Chlorocebus sabaeus TTC27 (Tetratricopeptide repeat domain 27)

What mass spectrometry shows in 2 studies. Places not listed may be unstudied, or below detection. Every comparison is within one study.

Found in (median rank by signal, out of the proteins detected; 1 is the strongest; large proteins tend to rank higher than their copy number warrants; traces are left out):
  Vero E6 cells (Chlorocebus sabaeus with Severe acute respiratory syndrome coronavirus 2)	no. 2200 of 6100 (1 study)
  Vero E6 cells	no. 2500 of 6100 (1 study)
  COS-7 cells	no. 5500 of 7900 (1 study)